Title: Protein composition of synaptic vesicles purified from rat brain [1-223 of 1342]

Synaptic vesicles are the small, roughly 40 nm organelles that store and release neurotransmitter at nerve terminals. They were purified from rat whole-brain synaptosomes and analysed with a deep proteomic workflow that used sequential protease digestion and peptide fractionation to reach low-abundance proteins. Vesicles from all synapse types are pooled, so proteins found on only a subset of vesicles appear at low levels.

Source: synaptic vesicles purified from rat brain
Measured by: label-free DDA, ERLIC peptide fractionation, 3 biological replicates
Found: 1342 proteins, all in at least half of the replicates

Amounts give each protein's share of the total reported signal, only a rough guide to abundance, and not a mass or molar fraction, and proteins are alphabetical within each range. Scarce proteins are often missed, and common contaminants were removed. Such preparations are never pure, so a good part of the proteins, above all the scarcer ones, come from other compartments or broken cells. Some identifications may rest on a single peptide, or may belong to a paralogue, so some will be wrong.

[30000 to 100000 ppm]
Synapsin-1 (Syn1) [P09951]: usual location: synapse and Golgi; Synaptophysin (Syp) [P07825]: usual location: cytoplasmic vesicle and secretory vesicle.

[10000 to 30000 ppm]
AP-2 complex subunit beta (Ap2b1) [P62944]: usual location: cell membrane and membrane; AP-2 complex subunit mu (Ap2m1) [P84092]: usual location: cell membrane and membrane; V-type proton ATPase subunit a (Atp6v0a1) [Q2I6B2]; ATPase, H+ transporting, lysosomal 38kDa, V0 subunit d1 (Atp6v0d1) [Q5M7T6]; Protein Atp6v1a (Atp6v1a) [D4A133]; Glyceraldehyde-3-phosphate dehydrogenase (Gapdh) [P04797]: usual location: cytoplasm and cytosol; Glutamine synthetase (Glul) [P09606]: usual location: cytoplasm and cytosol; Ras-related protein Rab-1A (Rab1A) [Q6NYB7]: usual location: Golgi and endoplasmic reticulum; Ras-related protein Rab-3A (Rab3a) [P63012]: usual location: cytoplasm and cytosol; Ras-related protein Rab-3C (Rab3c) [P62824]: usual location: cell membrane; Ras-related protein Rab-8A (Rab8a) [P35280]: usual location: cell membrane and Golgi; Ras-related protein Rab-8B (Rab8b) [P70550]: usual location: cell membrane and cytoplasmic vesicle; Vesicular glutamate transporter 1 (Slc17a7) [Q62634]: usual location: cytoplasmic vesicle and secretory vesicle; Synaptic vesicle glycoprotein 2A (Sv2a) [Q02563]: usual location: presynapse and cytoplasmic vesicle.
Synaptogyrin-1 (Syngr1) [Q62876]: usual location: cytoplasmic vesicle and secretory vesicle; Protein Syngr3 (Syngr3) [D4ABK1]; Synaptotagmin-1 (Syt1) [P21707]: usual location: cytoplasmic vesicle and secretory vesicle membrane; Synaptotagmin II (Syt2) [G3V6M3]; Vesicle-associated membrane protein 1 (Vamp1) [Q63666]: usual location: cytoplasmic vesicle and secretory vesicle; Vesicle-associated membrane protein 2 (Vamp2) [P63045]: usual location: cytoplasmic vesicle and secretory vesicle; Vesicle-associated membrane protein 3 (Vamp3) [P63025]: usual location: early endosome membrane and recycling endosome membrane.

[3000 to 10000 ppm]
AP2-associated protein kinase 1 (Aak1) [F1LRI7]; Fructose-bisphosphate aldolase A (Aldoa) [P05065]: usual location: cytoplasm and myofibril; AP complex subunit beta (Ap1b1) [A0A0G2K2V2]; Adaptor protein complex AP-2, alpha 1 subunit (Predicted) (Ap2a1) [D3ZUY8]; AP-2 complex subunit alpha-2 (Ap2a2) [P18484]: usual location: cell membrane and membrane; AP-2 complex subunit sigma (Ap2s1) [P62744]: usual location: cell membrane and membrane; Sodium/potassium-transporting ATPase subunit alpha-1 (Atp1a1) [P06685]: usual location: cell membrane and basolateral cell membrane; Sodium/potassium-transporting ATPase subunit alpha-2 (Atp1a2) [P06686]: usual location: membrane and cell membrane; Sodium/potassium-transporting ATPase subunit alpha-3 (Atp1a3) [P06687]: usual location: cell membrane; V-type proton ATPase subunit B, brain isoform (Atp6v1b2) [P62815]: usual location: apical cell membrane and melanosome; V-type proton ATPase subunit C 1 (Atp6v1c1) [Q5FVI6]: usual location: cytoplasmic vesicle and secretory vesicle; ATPase, H+ transporting, V1 subunit E isoform 1, isoform CRA_a (Atp6v1e1) [G3V7L8]; Protein Clk2 (Clk2) [A0A0G2K5Q8]; DnaJ (Hsp40) homolog, subfamily C, member 5, isoform CRA_a (Dnajc5) [A0A0G2JX56]; Neuronal membrane glycoprotein M6-a (Gpm6a) [Q812E9]: usual location: cell membrane and cell projection; Small RNA 2'-O-methyltransferase (Henmt1) [Q32PY6]: usual location: cytoplasm; Elongation factor 1-alpha (LOC100360413) [M0R757]; Protein LOC100363782 (LOC100363782) [G3V6H0]; Myelin basic protein (Mbp) [P02688]: usual location: myelin membrane; Myelin proteolipid protein (Plp1) [P60203]: usual location: cell membrane and myelin membrane; RAB10, member RAS oncogene family (Rab10) [Q5RKJ9]; Ras-related protein Rab-12 (Rab12) [P35284]: usual location: recycling endosome membrane and lysosome; RAB14, member RAS oncogene family (Rab14) [B0BMW0]; Ras-related protein Rab-15 (Rab15) [P35289]: usual location: cell membrane.
Protein Rab30 (Rab30) [A0A0G2JTT4]; Protein Rab33b (Rab33b) [F1LW77]; Ras-related protein Rab-35 (Rab35) [Q5U316]: usual location: cell membrane and membrane; Protein Rab39a (Rab39a) [D3ZZP2]; Ras-related protein Rab-3B (Rab3b) [Q63941]: usual location: cell membrane and Golgi; Ras-related protein Rab-4A (Rab4a) [P05714]: usual location: membrane and cytoplasm; Ras-related protein Rab-4B (Rab4b) [P51146]: usual location: cell membrane and early endosome membrane; RCG39700, isoform CRA_d (Rab6a) [A0A0H2UHP9]; Protein Rab6b (Rab6b) [A0A0G2JT78]; Rabphilin-3A (Rph3a) [F1LPB9]; Secretory carrier membrane protein 1 (Scamp1) [A0A0G2K1I6]; Protein Clk2 (Scamp3) [E9PTW1]; Secretory carrier membrane protein 5, isoform CRA_a (Scamp5) [A0A0G2K464]; Vesicular glutamate transporter 2 (Slc17a6) [Q9JI12]: usual location: cytoplasmic vesicle and secretory vesicle; Vesicular glutamate transporter 3 (Slc17a8) [Q7TSF2]: usual location: cytoplasmic vesicle and secretory vesicle; Vesicular inhibitory amino acid transporter (Slc32a1) [O35458]: usual location: cytoplasmic vesicle and secretory vesicle; Sodium-dependent neutral amino acid transporter SLC6A17 (Slc6a17) [P31662]: usual location: cytoplasmic vesicle and secretory vesicle; Syntaxin-1A (Stx1a) [P32851]: usual location: cytoplasmic vesicle and secretory vesicle; Syntaxin-1B (Stx1b) [P61265]: usual location: membrane; Synaptic vesicle glycoprotein 2B (Sv2b) [Q63564]: usual location: cytoplasmic vesicle and secretory vesicle; Synapsin II, isoform CRA_a (Syn2) [G3V733]; Synaptoporin (Synpr) [P22831]: usual location: cytoplasmic vesicle and secretory vesicle; Synaptotagmin-5 (Syt5) [P47861]: usual location: cytoplasmic vesicle and secretory vesicle; Thy-1 membrane glycoprotein (Thy1) [P01830]: usual location: cell membrane.
Protein Zfp580 (Zfp580) [D4A235].

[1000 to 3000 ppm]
Actin, cytoplasmic 2 (Actg1) [P63259]: usual location: cytoplasm and cytoskeleton; Fructose-bisphosphate aldolase C (Aldoc) [P09117]; Protein Arl8a (Arl8a) [D3ZPP2]; ADP-ribosylation factor-like protein 8B (Arl8b) [Q66HA6]: usual location: late endosome membrane and lysosome; Sodium/potassium-transporting ATPase subunit beta-1 (Atp1b1) [P07340]: usual location: cell membrane and apical cell membrane; ATPase, H+ transporting, lysosomal accessory protein 1 (Atp6ap1) [Q6IRF8]; Renin receptor (Atp6ap2) [Q6AXS4]: usual location: endoplasmic reticulum and lysosome; ATPase, H+ transporting, V1 subunit D, isoform CRA_c (Atp6v1d) [Q6P503]; V-type proton ATPase subunit F (Atp6v1f) [P50408]: usual location: cytoplasmic vesicle and secretory vesicle; ATPase, H+ transporting, V1 subunit G isoform 2 (Atp6v1g2) [Q8R2H0]; Protein Atp6v1h (Atp6v1h) [A0A0G2K9J2]; Phospholipid-transporting ATPase (Atp8a1) [F1LUT4]; Brain acid soluble protein 1 (Basp1) [A0A0G2K1L8]; Calcium/calmodulin-dependent protein kinase type II subunit alpha (Camk2a) [P11275]: usual location: synapse and postsynaptic density; Calcium/calmodulin-dependent protein kinase II, beta, isoform CRA_a (Camk2b) [G3V9G3]; Calcium/calmodulin-dependent protein kinase type II subunit delta (Camk2d) [P15791]: usual location: cell membrane and sarcolemma; 2',3'-cyclic-nucleotide 3'-phosphodiesterase (Cnp) [P13233]: usual location: membrane and melanosome; Protein Cntnap4 (Cntnap4) [A0A0G2K6L9]; Dynamin-1 (Dnm1) [P21575]: usual location: cytoplasmic vesicle and clathrin-coated vesicle; Dynamin-2 (Dnm2) [A0A0A0MY48]; Dynamin-3 (Dnm3) [Q08877]: usual location: cytoplasm and cytoskeleton; Elongation factor 1-alpha 2 (Eef1a2) [P62632]: usual location: endoplasmic reticulum; Protein Elmod1 (Elmod1) [D3ZDJ3]; Neuromodulin (Gap43) [P07936]: usual location: cell membrane and cell projection; Guanine nucleotide-binding protein subunit alpha-13 (Gna13) [Q6Q7Y5]: usual location: membrane and melanosome; Guanine nucleotide-binding protein G(i) subunit alpha-1 (Gnai1) [P10824]: usual location: nucleus and cytoplasm.
Guanine nucleotide-binding protein G(i) subunit alpha-2 (Gnai2) [P04897]: usual location: cytoplasm and cell membrane; Guanine nucleotide-binding protein G(i) subunit alpha-3 (Gnai3) [P08753]: usual location: cytoplasm and cell membrane; Guanine nucleotide-binding protein G(o) subunit alpha (Gnao1) [P59215]: usual location: cell membrane and membrane; Guanine nucleotide-binding protein G(I)/G(S)/G(T) subunit beta-1 (Gnb1) [P54311]; Protein Itsn2 (Itsn2) [M0R7A6]; L-lactate dehydrogenase A chain (Ldha) [P04642]: usual location: cytoplasm; Protein Lmod3 (Lmod3) [D4A871]; Protein Hbb-b1 (LOC103694855) [Q62669]; Limbic system-associated membrane protein (Lsamp) [Q62813]: usual location: cell membrane; Macoilin (Maco1) [Q4V7D3]: usual location: rough endoplasmic reticulum membrane and nucleus; Neural cell adhesion molecule 1 (Ncam1) [F1LUV9]; Vesicle-fusing ATPase (Nsf) [A0A0G2K6U1]; Opioid-binding protein/cell adhesion molecule (Opcml) [P32736]: usual location: cell membrane; ATP-dependent 6-phosphofructokinase (Pfkm) [Q52KS1]; ATP-dependent 6-phosphofructokinase, platelet type (Pfkp) [P47860]: usual location: cytoplasm; Protein kinase C beta type (Prkcb) [P68403]: usual location: cytoplasm and nucleus; Ras-related protein Rab-11B (Rab11b) [O35509]: usual location: recycling endosome membrane and cytoplasmic vesicle; Ras-related protein Rab-2A (Rab2a) [F1LP82]; Protein Rab2b (Rab2b) [Q3B7V5]; Ras-related protein Rab-5A (Rab5a) [M0RC99]: usual location: cell membrane and early endosome membrane; Protein Rab5b (Rab5b) [A1L1J8]; Protein Rab5c (Rab5c) [B0BNK1]; Ras-related protein Rab-7a (Rab7a) [P09527]: usual location: cytoplasmic vesicle and phagosome membrane; Ras-related C3 botulinum toxin substrate 1 (Rac1) [Q6RUV5]: usual location: cell membrane and melanosome; Protein Rac3 (Rac3) [M0R5T4]; Protein Rasal1 (Rasal1) [D3ZHY9].
Probable proton-coupled zinc antiporter SLC30A3 (Slc30a3) [Q6QIX3]: usual location: cytoplasmic vesicle and secretory vesicle; Transporter (Slc6a7) [G3V8F1]; Synaptosomal-associated protein 25 (Snap25) [P60881]: usual location: cytoplasm and perinuclear region; Syntaxin-binding protein 1 (Stxbp1) [P61765]: usual location: cytoplasm and cytosol; Synaptic vesicle glycoprotein 2C (Sv2c) [Q9Z2I6]: usual location: cytoplasmic vesicle and secretory vesicle; Synapsin-3 (Syn3) [A0A096MIT7]; Transmembrane protein 163 (Tmem163) [A9CMA6]: usual location: cytoplasmic vesicle and secretory vesicle; Cell cycle control protein 50A (Tmem30a) [Q6AY41]: usual location: membrane and Golgi; Tumor protein p63-regulated gene 1-like protein (Tprg1l) [A8WCF8]: usual location: cytoplasmic vesicle and secretory vesicle; Tubulin alpha-1A chain (Tuba1a) [P68370]: usual location: cytoplasm and cytoskeleton; Tubulin alpha-4A chain (Tuba4a) [Q5XIF6]: usual location: cytoplasm and cytoskeleton; Synaptic vesicle membrane protein VAT-1 homolog (Vat1) [Q3MIE4]: usual location: cytoplasm and mitochondrion; Protein Wdfy1 (Wdfy1) [A0A0G2K3L8]; WD repeat-containing protein 7 (Wdr7) [Q9ERH3].

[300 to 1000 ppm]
Actin, alpha cardiac muscle 1 (Actc1) [P68035]: usual location: cytoplasm and cytoskeleton; Actin-related protein 2 (Actr2) [Q5M7U6]: usual location: cytoplasm and cytoskeleton; Apolipoprotein E (Apoe) [P02650]: usual location: secreted and extracellular space; Protein Arhgap1 (Arhgap1) [D4A6C5]; Actin-related protein 2/3 complex subunit 1A (Arpc1a) [Q99PD4]: usual location: cytoplasm and cytoskeleton; Actin related protein 2/3 complex, subunit 2 (Predicted), isoform CRA_a (Arpc2) [A0A0G2K9A2]; Actin-related protein 2/3 complex subunit 3 (Arpc3) [B2GV73]; Actin-related protein 2/3 complex subunit 4 (Arpc4) [B2RZ72]; Sodium/potassium-transporting ATPase subunit beta (Atp1b2) [Q5M9H4]; Sarcoplasmic/endoplasmic reticulum calcium ATPase 2 (Atp2a2) [P11507]: usual location: endoplasmic reticulum and sarcoplasmic reticulum membrane; Plasma membrane calcium-transporting ATPase 1 (Atp2b1) [P11505]: usual location: cell membrane and basolateral cell membrane; Plasma membrane calcium-transporting ATPase 2 (Atp2b2) [P11506]: usual location: cell membrane and synapse; Calcium-transporting ATPase (Atp2b4) [D3ZH00]; V-type proton ATPase 16 kDa proteolipid subunit c (Atp6v0c) [P63081]: usual location: cytoplasmic vesicle and clathrin-coated vesicle membrane; Phospholipid-transporting ATPase (Atp8a2) [D4A3X6]; Cell adhesion molecule 2 (Cadm2) [A0A0A0MY16]; Cell adhesion molecule 3 (Cadm3) [Q1WIM3]: usual location: cell membrane and cell junction; Calmodulin (Calm1) [P62161]; Calcium/calmodulin-dependent protein kinase type II subunit gamma (Camk2g) [P11730]: usual location: sarcoplasmic reticulum membrane.
Calnexin (Canx) [P35565]: usual location: endoplasmic reticulum and mitochondrion; Protein Ccdc112 (Ccdc112) [D4A095]; T-complex protein 1 subunit delta (Cct4) [Q7TPB1]: usual location: cytoplasm and melanosome; Protein Cct7 (Cct7) [D4AC23]; Leukocyte surface antigen CD47 (Cd47) [A0A0G2JTH4]; CD9 antigen (Cd9) [P40241]: usual location: cell membrane and membrane; Cell division control protein 42 homolog (Cdc42) [A0A0G2JSM8]; Creatine kinase, mitochondrial 1, ubiquitous (Ckmt1b) [Q5BJT9]; Contactin-1 (Cntn1) [Q63198]: usual location: cell membrane; Protein Dmxl2 (Dmxl2) [F1M3W5]; Dipeptidyl aminopeptidase-like protein 6 (Dpp6) [F1LMR7]; Glutamate dehydrogenase 1, mitochondrial (Glud1) [P10860]: usual location: mitochondrion and endoplasmic reticulum; Guanine nucleotide-binding protein G(I)/G(S)/G(T) subunit beta-2 (Gnb2) [P54313]: usual location: cytoplasm and perinuclear region; Guanine nucleotide-binding protein subunit beta-4 (Gnb4) [O35353]; GTPase HRas (Hras) [P20171]: usual location: cell membrane and Golgi; Heat shock cognate 71 kDa protein (Hspa8) [P63018]: usual location: cytoplasm and melanosome; GTPase KRas (Kras) [P08644]: usual location: cell membrane and endomembrane system; Lysosome-associated membrane glycoprotein 5 (Lamp5) [Q5PPI4]: usual location: cytoplasmic vesicle membrane and cell membrane; L-lactate dehydrogenase B chain (Ldhb) [P42123]: usual location: cytoplasm and mitochondrion.
Protein LOC100911027 (LOC100911027) [M0RCJ9]; Protein Ly6h (Ly6h) [A0A096MJ90]; Microtubule-associated protein 6 (Map6) [Q63560]: usual location: cytoplasm and cytoskeleton; Microtubule-associated protein (Mapt) [D4A1Q2]; Protein Mfsd6 (Mfsd6) [A0A0G2JW92]; Carbohydrate-responsive element-binding protein (Mlxipl) [Q8VIP2]: usual location: nucleus; Neuronal growth regulator 1 (Negr1) [Q9Z0J8]: usual location: cell membrane; Protein Nipal3 (Nipal3) [D3ZZI0]; GTPase NRas (Nras) [Q04970]: usual location: cell membrane and Golgi; Neurogranin (Nrgn) [Q04940]: usual location: cytoplasm and synapse; Neurotrimin (Ntm) [G3V964]; ATP-dependent 6-phosphofructokinase, liver type (Pfkl) [P30835]: usual location: cytoplasm; 5'-3' exonuclease PLD3 (Pld3) [Q5FVH2]: usual location: endoplasmic reticulum and lysosome; Protein kinase C (Prkca) [F1LS98]; Protein kinase C epsilon type (Prkce) [P09216]: usual location: cytoplasm and cytoskeleton; Protein kinase C gamma type (Prkcg) [P63319]: usual location: cytoplasm and perinuclear region; Tyrosine-protein phosphatase non-receptor type 9 (Ptpn9) [Q641Z2]: usual location: cytoplasm; Transcriptional regulator protein Pur-beta (Purb) [Q68A21]: usual location: nucleus; Protein Purg (Purg) [D3ZYS1].
Ras-related protein Ral-A (Rala) [P63322]: usual location: cell membrane and cleavage furrow; Ras-related protein Rap-1A (Rap1a) [P62836]: usual location: cell membrane and cytoplasm; Ras-related protein Rap-1b (Rap1b) [Q62636]: usual location: cell membrane and cytoplasm; Rho-related GTP-binding protein RhoB (Rhob) [P62747]: usual location: late endosome membrane and cell membrane; Ubiquitin-ribosomal protein eS31 fusion protein (Rps27a) [P62982]: usual location: cytoplasm and nucleus; Reticulon-3 (Rtn3) [Q6RJR6]: usual location: endoplasmic reticulum and Golgi; Tyrosine-protein phosphatase non-receptor type substrate 1 (Sirpa) [P97710]: usual location: membrane; Protein LOC100909595 (Slc2a3) [A0A0G2JSJ3]; Protein Slc7a14 (Slc7a14) [A0A0G2K1G8]; Sodium/calcium exchanger 2 (Slc8a2) [P48768]: usual location: cell membrane and basolateral cell membrane; Protein Smcr8 (Smcr8) [D3ZJR6]; Syntaxin-12 (Stx12) [G3V7P1]: usual location: endosome membrane and Golgi; Ras/Rap GTPase-activating protein SynGAP (Syngap1) [Q9QUH6]: usual location: membrane and synapse; Synaptotagmin-12 (Syt12) [P97610]: usual location: cytoplasmic vesicle and secretory vesicle; Tectonin beta-propeller repeat-containing protein 1 (Tecpr1) [Q3ZBA0]: usual location: cytoplasmic vesicle and autophagosome membrane; Tubulin polymerization-promoting protein (Tppp) [D3ZQL7]: usual location: Golgi and cytoplasm; Trafficking protein particle complex subunit 3 (Trappc3) [Q5U1Z2]: usual location: Golgi and endoplasmic reticulum; Tubulin beta-2A chain (Tubb2a) [P85108]: usual location: cytoplasm and cytoskeleton; Tubulin beta-2B chain (Tubb2b) [Q3KRE8]: usual location: cytoplasm and cytoskeleton.
Tubulin beta-4B chain (Tubb4b) [Q6P9T8]: usual location: cytoplasm and cytoskeleton; Vesicle-associated membrane protein-associated protein A (Vapa) [Q9Z270]: usual location: endoplasmic reticulum and cell membrane; Vesicle-associated membrane protein-associated protein B (Vapb) [Q9Z269]: usual location: endoplasmic reticulum; 14-3-3 protein beta/alpha (Ywhab) [P35213]: usual location: cytoplasm and melanosome; 14-3-3 protein epsilon (Ywhae) [P62260]: usual location: nucleus and cytoplasm; 14-3-3 protein gamma (Ywhag) [P61983]: usual location: cytoplasm and cytosol; 14-3-3 protein eta (Ywhah) [P68511]: usual location: cytoplasm; 14-3-3 protein theta (Ywhaq) [P68255]: usual location: cytoplasm; 14-3-3 protein zeta/delta (Ywhaz) [P63102]: usual location: cytoplasm and melanosome.

The most abundant proteins are classic vesicle components: synaptophysin, synapsin-1, synaptobrevin (VAMP2), SV2A, synaptotagmin-1, synaptogyrins and Rab3 isoforms, with the proton-pumping V-ATPase subunits that acidify the lumen. Vesicular glutamate transporters 1 and 2 rank highly, consistent with glutamatergic terminals predominating in the brain. AP-2 adaptor subunits and many Rab GTPases point to the endocytic recycling of vesicles; closely related Rabs may partly share peptides.